ATP-dependent RNA helicase DHX30 (DHX30), Sus scrofa

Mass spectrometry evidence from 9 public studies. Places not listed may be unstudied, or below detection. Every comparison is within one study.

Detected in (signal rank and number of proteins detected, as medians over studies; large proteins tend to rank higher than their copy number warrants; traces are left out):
anterior pituitary cells [#630 of 6400 (1 study)]
heart left ventricle [#1600 of 3500 (1 study)]
granulosa cells [#2200 of 4300 (1 study)]
pancreatic ductal organoids [#3400 of 8300 (1 study)]
caudate nucleus [#2800 of 5100 (1 study)]
left ventricle [#2800 of 5000 (1 study)]
left atrium [#3100 of 5200 (1 study)]
cerebral cortex [#3000 of 4600 (1 study)]
pancreas [#3600 of 6500 (2 studies, 3400 to 3800)]
right atrium [#3600 of 5200 (1 study)]
lung [#4300 of 6100 (1 study)]